I79_009427 (Transmembrane emp24 domain-containing protein 10), Cricetulus griseus

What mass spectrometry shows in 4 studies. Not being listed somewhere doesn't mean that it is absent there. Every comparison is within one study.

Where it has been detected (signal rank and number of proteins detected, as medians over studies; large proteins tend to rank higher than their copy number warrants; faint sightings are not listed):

• CHO-K1GS cells	no. 860 of 4700 (1 study)
• CHO-K1 cells	no. 1200 of 5000 (2 studies, 1100 to 1200)
• V79 cells	no. 1500 of 2200 (1 study)

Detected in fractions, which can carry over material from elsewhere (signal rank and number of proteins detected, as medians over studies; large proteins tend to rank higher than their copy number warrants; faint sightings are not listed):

• CHO cells, subcellular fractions pooled	no. 760 of 4600 (1 study)